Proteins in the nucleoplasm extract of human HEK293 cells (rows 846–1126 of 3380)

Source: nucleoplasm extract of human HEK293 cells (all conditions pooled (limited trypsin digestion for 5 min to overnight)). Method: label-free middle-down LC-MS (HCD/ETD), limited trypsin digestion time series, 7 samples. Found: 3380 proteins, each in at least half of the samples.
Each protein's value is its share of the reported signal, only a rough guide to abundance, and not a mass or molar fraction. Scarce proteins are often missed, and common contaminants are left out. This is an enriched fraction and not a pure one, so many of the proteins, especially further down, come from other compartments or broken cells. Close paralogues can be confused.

CCAAT/enhancer-binding protein zeta (CEBPZ) [Q03701]: 0.015%, usual location: nucleus; Small ribosomal subunit protein uS9m (MRPS9) [P82933]: 0.015%, usual location: mitochondrion; SWI/SNF complex subunit SMARCC2 (SMARCC2) [Q8TAQ2]: 0.015%, usual location: nucleus; Macrophage migration inhibitory factor (MIF) [P14174]: 0.015%, usual location: secreted and cytoplasm; SURP and G-patch domain-containing protein 2 (SUGP2) [Q8IX01]: 0.015%, usual location: nucleus; Protein FAM136A (FAM136A) [Q96C01]: 0.015%; Chloride intracellular channel protein 1 (CLIC1) [O00299]: 0.015%, usual location: nucleus and cytoplasm; Alanine--tRNA ligase, mitochondrial (AARS2) [Q5JTZ9]: 0.015%, usual location: mitochondrion; Zinc finger matrin-type protein 2 (ZMAT2) [Q96NC0]: 0.015%, usual location: nucleus; Metastasis-associated protein MTA1 (MTA1) [Q13330]: 0.015%, usual location: nucleus and cytoplasm; Small ribosomal subunit protein mS31 (MRPS31) [Q92665]: 0.015%, usual location: mitochondrion; Eukaryotic peptide chain release factor GTP-binding subunit ERF3A (GSPT1/GSPT2) [P15170]: 0.015%; Small acidic protein (SMAP) [O00193]: 0.015%; DNA repair protein XRCC1 (XRCC1) [P18887]: 0.015%, usual location: nucleus and chromosome; Regulation of nuclear pre-mRNA domain-containing protein 1A (RPRD1A) [Q96P16]: 0.015%, usual location: nucleus.
Rab-like protein 3 (RABL3) [Q5HYI8]: 0.015%; Replication factor C subunit 4 (RFC4) [P35249]: 0.015%, usual location: nucleus; ATP synthase F(1) complex subunit delta, mitochondrial (ATP5F1D) [P30049]: 0.015%, usual location: mitochondrion; Protein KRI1 homolog (KRI1) [Q8N9T8]: 0.015%; WW domain-binding protein 11 (WBP11) [Q9Y2W2]: 0.015%, usual location: nucleus and cytoplasm; Ran-binding protein 3 (RANBP3) [Q9H6Z4]: 0.015%, usual location: cytoplasm and nucleus; Small ribosomal subunit protein uS5m (MRPS5) [P82675]: 0.015%, usual location: mitochondrion; Hexokinase-1 (HK1) [P19367]: 0.015%, usual location: mitochondrion and cytoplasm; Large ribosomal subunit protein mL45 (MRPL45) [Q9BRJ2]: 0.015%, usual location: mitochondrion; Single-stranded DNA-binding protein, mitochondrial (SSBP1) [Q04837]: 0.015%, usual location: mitochondrion; FACT complex subunit SSRP1 (SSRP1) [Q08945]: 0.014%, usual location: nucleus and nucleolus; Obg-like ATPase 1 (OLA1) [Q9NTK5]: 0.014%, usual location: cytoplasm and nucleus; Envoplakin (EVPL) [Q92817]: 0.014%, usual location: cell junction and desmosome; 2',3'-cyclic-nucleotide 3'-phosphodiesterase (CNP) [P09543]: 0.014%, usual location: membrane and melanosome; Deoxyuridine 5'-triphosphate nucleotidohydrolase, mitochondrial (DUT) [P33316]: 0.014%, usual location: nucleus and mitochondrion.
Parafibromin (CDC73) [Q6P1J9]: 0.014%, usual location: nucleus; Mitochondrial 10-formyltetrahydrofolate dehydrogenase (ALDH1L2) [Q3SY69]: 0.014%, usual location: mitochondrion; 26S proteasome regulatory subunit 7 (PSMC2) [P35998]: 0.014%, usual location: cytoplasm; Mitochondrial import inner membrane translocase subunit TIM50 (TIMM50) [Q3ZCQ8]: 0.014%, usual location: mitochondrion and nucleus; Ribonucleoprotein PTB-binding 1 (RAVER1) [Q8IY67]: 0.014%, usual location: nucleus and cytoplasm; NSFL1 cofactor p47 (NSFL1C) [Q9UNZ2]: 0.014%, usual location: nucleus and Golgi; Serine-threonine kinase receptor-associated protein (STRAP) [Q9Y3F4]: 0.014%, usual location: cytoplasm and nucleus; Haloacid dehalogenase-like hydrolase domain-containing 5 (HDHD5) [Q9BXW7]: 0.014%; 17S U2 SnRNP complex component HTATSF1 (HTATSF1) [O43719]: 0.014%, usual location: nucleus and chromosome; Ribosome biogenesis protein NSA2 homolog (NSA2) [O95478]: 0.014%, usual location: nucleus and nucleolus; 26S proteasome non-ATPase regulatory subunit 11 (PSMD11) [O00231]: 0.014%, usual location: nucleus and cytoplasm; Tight junction protein 1 (TJP1) [Q07157]: 0.014%, usual location: cell membrane and cell junction; Guanine nucleotide-binding protein G(I)/G(S)/G(T) subunit beta-2 (GNB2) [P62879]: 0.014%, usual location: cytoplasm and perinuclear region; NADH dehydrogenase [ubiquinone] flavoprotein 1, mitochondrial (NDUFV1) [P49821]: 0.014%, usual location: mitochondrion; Medium-chain acyl-CoA ligase ACSF2, mitochondrial (ACSF2) [Q96CM8]: 0.014%, usual location: mitochondrion.
Polyglutamine-binding protein 1 (PQBP1) [O60828]: 0.014%, usual location: nucleus and cytoplasmic granule; Proline-, glutamic acid- and leucine-rich protein 1 (PELP1) [Q8IZL8]: 0.014%, usual location: nucleus and nucleolus; Nuclear valosin-containing protein-like (NVL) [O15381]: 0.014%, usual location: nucleus and nucleoplasm; Cleavage and polyadenylation specificity factor subunit 3 (CPSF3) [Q9UKF6]: 0.014%, usual location: nucleus; Chromatin assembly factor 1 subunit A (CHAF1A) [Q13111]: 0.014%, usual location: nucleus; Calumenin (CALU) [O43852]: 0.014%, usual location: endoplasmic reticulum and Golgi; tRNA methyltransferase 10 homolog C (TRMT10C) [Q7L0Y3]: 0.014%, usual location: mitochondrion; Cytosol aminopeptidase (LAP3) [P28838]: 0.014%, usual location: cytoplasm; Eukaryotic translation initiation factor 5 (EIF5) [P55010]: 0.014%, usual location: cytoplasm; WD repeat-containing protein 18 (WDR18) [Q9BV38]: 0.014%, usual location: nucleus and nucleolus; Symplekin (SYMPK) [Q92797]: 0.014%, usual location: cytoplasm and cytoskeleton; Large ribosomal subunit protein mL53 (MRPL53) [Q96EL3]: 0.014%, usual location: mitochondrion; 3-hydroxyisobutyrate dehydrogenase, mitochondrial (HIBADH) [P31937]: 0.014%, usual location: mitochondrion; LEM domain-containing protein 2 (LEMD2) [Q8NC56]: 0.014%, usual location: nucleus and cytoplasm; Complex I assembly factor ACAD9, mitochondrial (ACAD9) [Q9H845]: 0.014%, usual location: mitochondrion.
Eukaryotic translation initiation factor 5B (EIF5B) [O60841]: 0.014%, usual location: cytoplasm; Phosphatidylethanolamine-binding protein 1 (PEBP1) [P30086]: 0.013%, usual location: cytoplasm; Heat shock 70 kDa protein 4L (HSPA4L) [O95757]: 0.013%, usual location: cytoplasm and nucleus; Ataxin-2-like protein (ATXN2L) [Q8WWM7]: 0.013%, usual location: membrane and cytoplasm; Small ribosomal subunit protein bS6m (MRPS6) [P82932]: 0.013%, usual location: mitochondrion; U3 small nucleolar RNA-associated protein NOL7 (NOL7) [Q9UMY1]: 0.013%, usual location: nucleus and nucleolus; Splicing regulatory glutamine/lysine-rich protein 1 (SREK1) [Q8WXA9]: 0.013%, usual location: nucleus; Transcriptional repressor CTCF (CTCF) [P49711]: 0.013%, usual location: nucleus and nucleoplasm; Tubulin beta-8 chain (TUBB8) [Q3ZCM7]: 0.013%, usual location: cytoplasm and cytoskeleton; Centrosomal protein of 170 kDa (CEP170) [Q5SW79]: 0.013%, usual location: cytoplasm and cytoskeleton; Peptidyl-prolyl cis-trans isomerase FKBP1A (FKBP1A) [P62942]: 0.013%, usual location: cytoplasm and cytosol; Zinc finger CCCH domain-containing protein 18 (ZC3H18) [Q86VM9]: 0.013%, usual location: nucleus; WD repeat-containing protein 3 (WDR3) [Q9UNX4]: 0.013%, usual location: nucleus and nucleolus; Beta-catenin-like protein 1 (CTNNBL1) [Q8WYA6]: 0.013%, usual location: nucleus and cytoplasm; Peroxisomal multifunctional enzyme type 2 (HSD17B4) [P51659]: 0.013%, usual location: peroxisome.
Elongation factor G, mitochondrial (GFM1) [Q96RP9]: 0.013%, usual location: mitochondrion; Nucleosome-remodeling factor subunit BPTF (BPTF) [Q12830]: 0.013%, usual location: cytoplasm and nucleus; Nuclear receptor coactivator 5 (NCOA5) [Q9HCD5]: 0.013%, usual location: nucleus; ATP-dependent Clp protease proteolytic subunit, mitochondrial (CLPP) [Q16740]: 0.013%, usual location: mitochondrion; ATP-binding cassette sub-family F member 1 (ABCF1) [Q8NE71]: 0.013%, usual location: cytoplasm and nucleus; C-terminal-binding protein 1 (CTBP1) [Q13363]: 0.013%, usual location: cytoplasm and nucleus; ATP-dependent RNA helicase DDX54 (DDX54) [Q8TDD1]: 0.013%, usual location: nucleus and nucleolus; Peroxiredoxin-5, mitochondrial (PRDX5) [P30044]: 0.013%, usual location: mitochondrion and cytoplasm; Nucleoporin NUP35 (NUP35) [Q8NFH5]: 0.013%, usual location: nucleus and nuclear pore complex; Uncharacterized protein C19orf47 (C19orf47) [Q8N9M1]: 0.013%; Guanine nucleotide-binding protein G(i) subunit alpha-2 (GNAI2) [P04899]: 0.013%, usual location: cytoplasm and cytoskeleton; Guanine nucleotide-binding protein G(I)/G(S)/G(O) subunit gamma-12 (GNG12) [Q9UBI6]: 0.013%, usual location: cell membrane; Signal peptidase complex subunit 2 (SPCS2) [Q15005]: 0.013%, usual location: endoplasmic reticulum; Tyrosine--tRNA ligase, mitochondrial (YARS2) [Q9Y2Z4]: 0.013%, usual location: mitochondrion; Pre-mRNA-splicing factor CWC22 homolog (CWC22) [Q9HCG8]: 0.013%, usual location: nucleus.
Glutamate-rich WD repeat-containing protein 1 (GRWD1) [Q9BQ67]: 0.013%, usual location: nucleus and nucleolus; Prolow-density lipoprotein receptor-related protein 1 (LRP1) [Q07954]: 0.013%, usual location: cell membrane and membrane; Protein LRATD2 (LRATD2) [Q96KN1]: 0.013%; Guanine nucleotide-binding protein G(I)/G(S)/G(O) subunit gamma-5 (GNG5) [P63218]: 0.013%, usual location: cell membrane; Pre-mRNA-splicing regulator WTAP (WTAP) [Q15007]: 0.013%, usual location: nucleus and nucleoplasm; Protein CDV3 homolog (CDV3) [Q9UKY7]: 0.013%, usual location: cytoplasm; Transcription elongation factor SPT5 (SUPT5H) [O00267]: 0.013%, usual location: nucleus; KRR1 small subunit processome component homolog (KRR1) [Q13601]: 0.013%, usual location: nucleus and nucleolus; Acylglycerol kinase, mitochondrial (AGK) [Q53H12]: 0.013%, usual location: mitochondrion; THO complex subunit 3 (THOC3) [Q96J01]: 0.013%, usual location: nucleus; Thiosulfate sulfurtransferase (TST) [Q16762]: 0.012%, usual location: mitochondrion; Fatty acid-binding protein 5 (FABP5) [Q01469]: 0.012%, usual location: cytoplasm and nucleus; Transcriptional repressor p66-alpha (GATAD2A) [Q86YP4]: 0.012%, usual location: nucleus and chromosome; Puromycin-sensitive aminopeptidase (NPEPPS) [P55786]: 0.012%, usual location: cytoplasm and cytosol; Thioredoxin-related transmembrane protein 1 (TMX1) [Q9H3N1]: 0.012%, usual location: endoplasmic reticulum and mitochondrion.
Replication factor C subunit 1 (RFC1) [P35251]: 0.012%, usual location: nucleus; U3 small nucleolar RNA-associated protein 15 homolog (UTP15) [Q8TED0]: 0.012%, usual location: nucleus and nucleolus; Ras-related protein Rab-1B (RAB1B/RAB1C) [Q9H0U4]: 0.012%, usual location: cytoplasm and membrane; Eukaryotic translation initiation factor 2 subunit 2 (EIF2S2) [P20042]: 0.012%, usual location: cytoplasm and cytosol; Cytochrome c oxidase subunit 6B1 (COX6B1) [P14854]: 0.012%, usual location: mitochondrion; Muscleblind-like protein 1 (MBNL1) [Q9NR56]: 0.012%, usual location: nucleus and cytoplasm; Coatomer subunit alpha (COPA) [P53621]: 0.012%, usual location: cytoplasm and Golgi; Programmed cell death protein 5 (PDCD5) [O14737]: 0.012%; Cytochrome b-c1 complex subunit 6, mitochondrial (UQCRH) [P07919]: 0.012%, usual location: mitochondrion; Elongation factor 1-alpha 2 (EEF1A2) [Q05639]: 0.012%, usual location: endoplasmic reticulum; Nucleolar protein 6 (NOL6) [Q9H6R4]: 0.012%, usual location: nucleus and nucleolus; Unconventional myosin-Ic (MYO1C) [O00159]: 0.012%, usual location: cytoplasm and nucleus; Probable ATP-dependent RNA helicase DDX47 (DDX47) [Q9H0S4]: 0.012%, usual location: nucleus and nucleolus; Septin-11 (SEPTIN11) [Q9NVA2]: 0.012%, usual location: cytoplasm and cytoskeleton; Signal recognition particle receptor subunit beta (SRPRB) [Q9Y5M8]: 0.012%, usual location: endoplasmic reticulum.
Hypoxia up-regulated protein 1 (HYOU1) [Q9Y4L1]: 0.012%, usual location: endoplasmic reticulum; Msx2-interacting protein (SPEN) [Q96T58]: 0.012%, usual location: nucleus; Low molecular weight phosphotyrosine protein phosphatase (ACP1) [P24666]: 0.012%, usual location: cytoplasm; Nucleolar protein 10 (NOL10) [Q9BSC4]: 0.012%, usual location: nucleus and nucleolus; Ribose-phosphate pyrophosphokinase 1 (PRPS1) [P60891]: 0.012%; Phosphoserine aminotransferase (PSAT1) [Q9Y617]: 0.012%; NEDD8-conjugating enzyme Ubc12 (UBE2M) [P61081]: 0.012%; Eukaryotic translation initiation factor 3 subunit H (EIF3H) [O15372]: 0.012%, usual location: cytoplasm; Dedicator of cytokinesis protein 8 (DOCK8) [Q8NF50]: 0.012%, usual location: cytoplasm and cell membrane; Adenine phosphoribosyltransferase (APRT) [P07741]: 0.012%, usual location: cytoplasm; Cell division control protein 42 homolog (CDC42) [P60953]: 0.012%, usual location: cell membrane and cytoplasm; 26S proteasome regulatory subunit 6A (PSMC3) [P17980]: 0.012%, usual location: cytoplasm and nucleus; 26S proteasome regulatory subunit 4 (PSMC1) [P62191]: 0.012%, usual location: cytoplasm and nucleus; Transmembrane emp24 domain-containing protein 9 (TMED9) [Q9BVK6]: 0.012%, usual location: endoplasmic reticulum and Golgi; Chromobox protein homolog 1 (CBX1) [P83916]: 0.012%, usual location: nucleus.
Eukaryotic translation initiation factor 4 gamma 2 (EIF4G2) [P78344]: 0.012%; Nuclear pore complex protein Nup133 (NUP133) [Q8WUM0]: 0.012%, usual location: nucleus and nuclear pore complex; Nucleolar complex protein 2 homolog (NOC2L) [Q9Y3T9]: 0.012%, usual location: nucleus and nucleoplasm; Pleiotropic regulator 1 (PLRG1) [O43660]: 0.012%, usual location: nucleus; Histone H2AX (H2AX) [P16104]: 0.012%, usual location: nucleus and chromosome; Glucose-6-phosphate isomerase (GPI) [P06744]: 0.012%, usual location: cytoplasm and secreted; Arginine and glutamate-rich protein 1 (ARGLU1) [Q9NWB6]: 0.012%, usual location: nucleus and chromosome; Filamin-B (FLNB) [O75369]: 0.012%, usual location: cytoplasm and cell cortex; Vesicle-trafficking protein SEC22b (SEC22B) [O75396]: 0.012%, usual location: endoplasmic reticulum and Golgi; Something about silencing protein 10 (UTP3) [Q9NQZ2]: 0.012%, usual location: nucleus and nucleolus; Activity-dependent neuroprotector homeobox protein (ADNP) [Q9H2P0]: 0.012%, usual location: nucleus and chromosome; Ferrochelatase, mitochondrial (FECH) [P22830]: 0.012%, usual location: mitochondrion; 26S proteasome regulatory subunit 8 (PSMC5) [P62195]: 0.012%, usual location: cytoplasm and nucleus; Inorganic pyrophosphatase 2, mitochondrial (PPA2) [Q9H2U2]: 0.012%, usual location: mitochondrion; Serine beta-lactamase-like protein LACTB, mitochondrial (LACTB) [P83111]: 0.012%, usual location: mitochondrion.
3-hydroxyisobutyryl-CoA hydrolase, mitochondrial (HIBCH) [Q6NVY1]: 0.012%, usual location: mitochondrion; Nuclear pore glycoprotein p62 (NUP62) [P37198]: 0.012%, usual location: nucleus and nuclear pore complex; Proteasome activator complex subunit 3 (PSME3) [P61289]: 0.012%, usual location: nucleus and cytoplasm; Kinesin-1 heavy chain (KIF5B) [P33176]: 0.012%, usual location: cytoplasm and cytoskeleton; Large ribosomal subunit protein mL39 (MRPL39) [Q9NYK5]: 0.012%, usual location: mitochondrion; Survival of motor neuron-related-splicing factor 30 (SMNDC1) [O75940]: 0.012%, usual location: nucleus and cajal body; Bystin (BYSL) [Q13895]: 0.012%, usual location: cytoplasm and nucleus; A-kinase anchor protein 1, mitochondrial (AKAP1) [Q92667]: 0.011%, usual location: mitochondrion; Succinyl-CoA:3-ketoacid coenzyme A transferase 1, mitochondrial (OXCT1) [P55809]: 0.011%, usual location: mitochondrion; Heme oxygenase 2 (HMOX2) [P30519]: 0.011%, usual location: microsome membrane and endoplasmic reticulum; General vesicular transport factor p115 (USO1) [O60763]: 0.011%, usual location: cytoplasm and cytosol; Large ribosomal subunit protein uL2m (MRPL2) [Q5T653]: 0.011%, usual location: mitochondrion; Cadherin-2 (CDH2) [P19022]: 0.011%, usual location: cell membrane and sarcolemma; Small ribosomal subunit protein uS19 (RPS15) [P62841]: 0.011%, usual location: cytoplasm; Zinc finger MYM-type protein 4 (ZMYM4) [Q5VZL5]: 0.011%.
26S proteasome regulatory subunit 10B (PSMC6) [P62333]: 0.011%, usual location: cytoplasm and nucleus; Glutaminase kidney isoform, mitochondrial (GLS) [O94925]: 0.011%, usual location: mitochondrion and cytoplasm; Cytotoxic granule associated RNA binding protein TIA1 (TIA1) [P31483]: 0.011%, usual location: nucleus and cytoplasm; Hsp90 co-chaperone Cdc37 (CDC37) [Q16543]: 0.011%, usual location: cytoplasm; Ras GTPase-activating protein-binding protein 2 (G3BP2) [Q9UN86]: 0.011%, usual location: cytoplasm and stress granule; Pogo transposable element with ZNF domain (POGZ) [Q7Z3K3]: 0.011%, usual location: nucleus and chromosome; Thymidylate kinase (DTYMK) [P23919]: 0.011%; Polypeptide N-acetylgalactosaminyltransferase 2 (GALNT2) [Q10471]: 0.011%, usual location: Golgi and secreted; Leucine--tRNA ligase, mitochondrial (LARS2) [Q15031]: 0.011%, usual location: mitochondrion; Tubulin beta-2B chain (TUBB2B) [Q9BVA1]: 0.011%, usual location: cytoplasm and cytoskeleton; Cytochrome c oxidase subunit 4 isoform 1, mitochondrial (COX4I1) [P13073]: 0.011%, usual location: mitochondrion; Coronin-1B (CORO1B) [Q9BR76]: 0.011%, usual location: cytoplasm and cytoskeleton; ATP-dependent clpX-like chaperone, mitochondrial (CLPX) [O76031]: 0.011%, usual location: mitochondrion; Signal recognition particle subunit SRP72 (SRP72) [O76094]: 0.011%, usual location: cytoplasm and endoplasmic reticulum; E3 ubiquitin-protein ligase RBBP6 (RBBP6) [Q7Z6E9]: 0.011%, usual location: nucleus and nucleolus.
Structural maintenance of chromosomes protein 4 (SMC4) [Q9NTJ3]: 0.011%, usual location: nucleus and cytoplasm; NADH dehydrogenase [ubiquinone] 1 alpha subcomplex subunit 6 (NDUFA6) [P56556]: 0.011%, usual location: mitochondrion; NADH dehydrogenase [ubiquinone] 1 alpha subcomplex subunit 12 (NDUFA12) [Q9UI09]: 0.011%, usual location: mitochondrion; Large ribosomal subunit protein P2 (RPLP2) [P05387]: 0.011%; Actin-like protein 6A (ACTL6A) [O96019]: 0.011%, usual location: nucleus; Vinculin (VCL) [P18206]: 0.011%, usual location: cell membrane and cell junction; L-xylulose reductase (DCXR) [Q7Z4W1]: 0.011%, usual location: membrane; Ras-related protein Rab-5C (RAB5C) [P51148]: 0.011%, usual location: cell membrane and early endosome membrane; Flotillin-1 (FLOT1) [O75955]: 0.011%, usual location: cell membrane and endosome; Kinesin-like protein KIF2A (KIF2A) [O00139]: 0.011%, usual location: cytoplasm and cytoskeleton; U3 small nucleolar RNA-interacting protein 2 (RRP9) [O43818]: 0.011%, usual location: nucleus and nucleolus; N-acetylneuraminate-9-phosphate synthase (NANS) [Q9NR45]: 0.011%; Exportin-1 (XPO1) [O14980]: 0.011%, usual location: cytoplasm and nucleus; ATP-dependent RNA helicase DDX39A (DDX39A) [O00148]: 0.011%, usual location: nucleus and cytoplasm; Protein phosphatase 1 regulatory subunit 12A (PPP1R12A) [O14974]: 0.011%, usual location: cytoplasm and cytoskeleton.
Regulation of nuclear pre-mRNA domain-containing protein 1B (RPRD1B) [Q9NQG5]: 0.011%, usual location: nucleus; Serine/arginine-rich splicing factor 8 (SRSF8) [Q9BRL6]: 0.011%, usual location: nucleus; Sister chromatid cohesion protein PDS5 homolog A (PDS5A) [Q29RF7]: 0.011%, usual location: nucleus; Succinate-semialdehyde dehydrogenase, mitochondrial (ALDH5A1) [P51649]: 0.011%, usual location: mitochondrion; Pre-mRNA-splicing factor RBM22 (RBM22) [Q9NW64]: 0.011%, usual location: nucleus and cytoplasm; THO complex subunit 2 (THOC2) [Q8NI27]: 0.011%, usual location: nucleus and cytoplasm; RRM domain-containing protein (M0QYT0): 0.011%; Ubiquitin-conjugating enzyme E2 variant 1 (UBE2V1) [Q13404]: 0.011%, usual location: nucleus; DnaJ homolog subfamily B member 1 (DNAJB1) [P25685]: 0.011%, usual location: cytoplasm and nucleus; TP53-binding protein 1 (TP53BP1) [Q12888]: 0.011%, usual location: nucleus and chromosome; Cold shock domain-containing protein E1 (CSDE1) [O75534]: 0.011%, usual location: cytoplasm and stress granule; Rho-associated protein kinase 2 (ROCK2) [O75116]: 0.011%, usual location: cytoplasm and cell membrane; Protein PRRC2A (PRRC2A) [P48634]: 0.011%, usual location: cytoplasm and nucleus; Unconventional myosin-XVIIIb (MYO18B) [Q8IUG5]: 0.011%, usual location: cytoplasm and nucleus; Glyoxalase domain-containing protein 4 (GLOD4) [Q9HC38]: 0.011%, usual location: mitochondrion.
Nuclear cap-binding protein subunit 2 (NCBP2) [P52298]: 0.011%, usual location: nucleus and cytoplasm; Tropomyosin alpha-1 chain (TPM1) [P09493]: 0.011%, usual location: cytoplasm and cytoskeleton; Cyclin-dependent kinase 2 (CDK2) [P24941]: 0.011%, usual location: cytoplasm and cytoskeleton; DNA-directed RNA polymerases I and III subunit RPAC1 (POLR1C) [O15160]: 0.011%, usual location: nucleus and nucleolus; Methyl-CpG-binding domain protein 3 (MBD3) [O95983]: 0.011%, usual location: nucleus and chromosome; DNA methyltransferase 1-associated protein 1 (DMAP1) [Q9NPF5]: 0.011%, usual location: nucleus and cytoplasm; 26S proteasome non-ATPase regulatory subunit 4 (PSMD4) [P55036]: 0.01%; ATP-dependent RNA helicase DDX19A (DDX19A/DDX19B) [Q9NUU7]: 0.01%, usual location: cytoplasm and nucleus; Nucleosome assembly protein 1-like 4 (NAP1L4) [Q99733]: 0.01%, usual location: nucleus and cytoplasm; General transcription factor IIF subunit 1 (GTF2F1) [P35269]: 0.01%, usual location: nucleus; Syntaxin-12 (STX12) [Q86Y82]: 0.01%, usual location: endosome membrane and Golgi; Heat shock 70 kDa protein 6 (HSPA6/HSPA7) [P17066]: 0.01%; Eukaryotic translation initiation factor 3 subunit L (EIF3L) [Q9Y262]: 0.01%, usual location: cytoplasm; Small ribosomal subunit protein uS14m (MRPS14) [O60783]: 0.01%, usual location: mitochondrion; Nuclear RNA export factor 1 (NXF1) [Q9UBU9]: 0.01%, usual location: nucleus and nucleoplasm.
U3 small nucleolar RNA-associated protein 4 homolog (UTP4) [Q969X6]: 0.01%, usual location: nucleus and nucleolus; Huntingtin-interacting protein K (HYPK) [Q9NX55]: 0.01%, usual location: nucleus and cytoplasm; Microtubule-actin cross-linking factor 1, isoforms 1/2/3/4/5 (MACF1) [Q9UPN3]: 0.01%, usual location: cytoplasm and cytoskeleton; Nuclear cap-binding protein subunit 3 (NCBP3) [Q53F19]: 0.01%, usual location: nucleus and cytoplasm; Pumilio homolog 1 (PUM1) [Q14671]: 0.01%, usual location: cytoplasm and p-body; Vesicle-associated membrane protein-associated protein A (VAPA) [Q9P0L0]: 0.01%, usual location: endoplasmic reticulum and cell membrane; Mitochondrial genome maintenance exonuclease 1 (MGME1) [Q9BQP7]: 0.01%, usual location: mitochondrion; Ras-related protein Ral-A (RALA) [P11233]: 0.01%, usual location: cell membrane and cleavage furrow; Eukaryotic translation initiation factor 3 subunit G (EIF3G) [O75821]: 0.01%, usual location: cytoplasm and nucleus; Small subunit processome component 20 homolog (UTP20) [O75691]: 0.01%, usual location: nucleus and nucleolus; Eukaryotic translation initiation factor 2 subunit 1 (EIF2S1) [P05198]: 0.01%, usual location: cytoplasm and stress granule; E3 ubiquitin-protein ligase HUWE1 (HUWE1) [Q7Z6Z7]: 0.01%, usual location: cytoplasm and nucleus; Large ribosomal subunit protein mL62 (MRPL58) [Q14197]: 0.01%, usual location: mitochondrion; AT-rich interactive domain-containing protein 1A (ARID1A) [O14497]: 0.01%, usual location: nucleus; Small ribosomal subunit protein mS34 (MRPS34) [P82930]: 0.01%, usual location: mitochondrion.
U4/U6.U5 small nuclear ribonucleoprotein 27 kDa protein (SNRNP27) [Q8WVK2]: 0.01%, usual location: nucleus; Cleavage and polyadenylation specificity factor subunit 1 (CPSF1) [Q10570]: 0.01%, usual location: nucleus and nucleoplasm; Dynactin subunit 2 (DCTN2) [Q13561]: 0.01%, usual location: cytoplasm and cytoskeleton; Integrator complex subunit 2 (INTS2) [Q9H0H0]: 0.01%, usual location: nucleus and cytoplasm; Protein polybromo-1 (PBRM1) [Q86U86]: 0.01%, usual location: nucleus; SR-related and CTD-associated factor 4 (SCAF4) [O95104]: 0.01%, usual location: nucleus; RNA-binding protein FXR1 (FXR1) [P51114]: 0.01%, usual location: cytoplasm and cytoplasmic ribonucleoprotein granule; Aminoacyl tRNA synthase complex-interacting multifunctional protein 1 (AIMP1) [Q12904]: 0.01%, usual location: nucleus and cytoplasm; SWI/SNF-related matrix-associated actin-dependent regulator of chromatin subfamily A member 1 (SMARCA1) [P28370]: 0.01%, usual location: nucleus and chromosome; Elongin-B (ELOB) [Q15370]: 0.01%, usual location: nucleus; NADH dehydrogenase [ubiquinone] 1 beta subcomplex subunit 4 (NDUFB4) [O95168]: 0.01%, usual location: mitochondrion; 26S proteasome non-ATPase regulatory subunit 2 (PSMD2) [Q13200]: 0.01%; Small ribosomal subunit protein uS17m (MRPS17) [Q9Y2R5]: 0.01%, usual location: mitochondrion; Jupiter microtubule associated homolog 1 (JPT1) [Q9UK76]: 0.01%, usual location: nucleus and cytoplasm; Cofilin-2 (CFL2) [Q9Y281]: 0.01%, usual location: nucleus and cytoplasm.
Glycogen phosphorylase, liver form (PYGL) [P06737]: 0.01%, usual location: cytoplasm and cytosol; Large ribosomal subunit protein uL14m (MRPL14) [Q6P1L8]: 0.01%, usual location: mitochondrion; NADH dehydrogenase [ubiquinone] 1 alpha subcomplex subunit 10, mitochondrial (NDUFA10) [O95299]: 0.01%, usual location: mitochondrion; Junction plakoglobin (JUP) [P14923]: 0.0099%, usual location: cell junction and adherens junction; CGG triplet repeat-binding protein 1 (CGGBP1) [Q9UFW8]: 0.0099%, usual location: nucleus; ATP synthase F(0) complex subunit e, mitochondrial (ATP5ME) [P56385]: 0.0099%, usual location: mitochondrion; Ras-related protein Rab-10 (RAB10) [P61026]: 0.0099%, usual location: cytoplasmic vesicle membrane and Golgi; Small ribosomal subunit protein uS11m (MRPS11) [P82912]: 0.0099%, usual location: mitochondrion; THO complex subunit 7 (THOC7) [Q6I9Y2]: 0.0098%, usual location: cytoplasm and nucleus; Protein PALS2 (PALS2) [Q9NZW5]: 0.0098%, usual location: membrane; Nuclear inhibitor of protein phosphatase 1 (PPP1R8) [Q12972]: 0.0098%, usual location: nucleus and cytoplasm; N-acylneuraminate cytidylyltransferase (CMAS) [Q8NFW8]: 0.0098%, usual location: nucleus; U4/U6 small nuclear ribonucleoprotein Prp31 (PRPF31) [Q8WWY3]: 0.0098%, usual location: nucleus and cajal body; Bromodomain adjacent to zinc finger domain protein 1A (BAZ1A) [Q9NRL2]: 0.0098%, usual location: nucleus; Alpha-endosulfine (ENSA) [O43768]: 0.0097%, usual location: cytoplasm.
Brain acid soluble protein 1 (BASP1) [P80723]: 0.0097%, usual location: cell membrane and cell projection; Protein PRRC2C (PRRC2C) [Q9Y520]: 0.0097%, usual location: cytoplasm and stress granule; Endoplasmic reticulum resident protein 44 (ERP44) [Q9BS26]: 0.0097%, usual location: endoplasmic reticulum; Methionine aminopeptidase 1 (METAP1) [P53582]: 0.0097%, usual location: cytoplasm; MKI67 FHA domain-interacting nucleolar phosphoprotein (NIFK) [Q9BYG3]: 0.0097%, usual location: nucleus and nucleolus; Exosome complex component RRP41 (EXOSC4) [Q9NPD3]: 0.0097%, usual location: cytoplasm and nucleus; U6 snRNA-associated Sm-like protein LSm4 (LSM4) [Q9Y4Z0]: 0.0097%, usual location: nucleus; NADH dehydrogenase [ubiquinone] 1 alpha subcomplex assembly factor 2 (NDUFAF2) [Q8N183]: 0.0097%, usual location: mitochondrion; Vacuolar protein sorting-associated protein 35 (VPS35) [Q96QK1]: 0.0096%, usual location: cytoplasm and membrane; Neurofilament light polypeptide (NEFL) [P07196]: 0.0096%, usual location: cell projection and axon; Dynamin-2 (DNM2) [P50570]: 0.0096%, usual location: cytoplasm and cytoskeleton.